Os03g0305100 – 4-coumarate--CoA ligase, Oryza sativa

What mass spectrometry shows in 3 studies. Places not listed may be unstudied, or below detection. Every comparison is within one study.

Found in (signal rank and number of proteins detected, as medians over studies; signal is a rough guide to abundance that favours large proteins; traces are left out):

- cultured cells | no. 130 of 1900 (1 study)
- leaf | no. 1100 of 7700 (2 studies, 880 to 1300)
- seed | no. 1400 of 6000 (1 study)

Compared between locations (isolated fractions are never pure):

- Oryza sativa | seed vs leaf | 1.6× lower (n=3)